== LSF2, Phosphoglucan phosphatase LSF2, chloroplastic, Arabidopsis thaliana [Q9SRK5] ==

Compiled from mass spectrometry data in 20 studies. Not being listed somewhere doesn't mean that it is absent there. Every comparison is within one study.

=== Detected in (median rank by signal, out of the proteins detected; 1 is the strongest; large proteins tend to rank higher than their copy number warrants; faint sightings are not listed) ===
shoot — #1700 of 4400 (3 studies, 1100 to 2700)
seedling — #2100 of 6000 (6 studies, 940 to 4000)
rosette — #1700 of 4000 (2 studies, 1400 to 2000)
leaf — #1900 of 3000 (3 studies, 1400 to 2100)
cell suspension culture — #3000 of 4800 (1 study)
whole plant — #4300 of 8500 (2 studies, 3900 to 4800)

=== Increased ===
whole seedlings of Arabidopsis thaliana Col-0 grown 3 days in the dark; 72 h white light vs 0 h (etiolated): 6.3-fold (n=3)
whole seedlings of Arabidopsis thaliana Col-0 grown 3 days in the dark; 96 h white light vs 0 h (etiolated): 8-fold (n=3)

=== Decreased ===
leaves of mature rosette of Arabidopsis thaliana; ciaf1-1 mutant vs wild type Col-0: 1.6-fold (n=2)
leaves of 28-day-old Arabidopsis thaliana plants; pNHP1 line vs wild type: 4.4-fold (n=3)
leaves of 28-day-old Arabidopsis thaliana plants; pNHP2 line vs wild type: 3.2-fold (n=3)
seedlings of Arabidopsis thaliana Col-0; gun1-101 clpc1 double mutant (20 days) vs wild type (11 days): 2.1-fold (n=3)
shoots of 14-day-old Arabidopsis thaliana seedlings grown on MS Gelzan plates; proUBQ10::sfGFP-MfnG (OMY-producing) vs wild type: 1.8-fold (n=3)
Arabidopsis thaliana plants; nitrogen starvation vs control with nitrogen, in atg7 knockout: 1.5-fold (n=4)
Arabidopsis thaliana plants; nitrogen starvation vs control with nitrogen, in atg8 nine-gene mutant: 1.7-fold (n=4)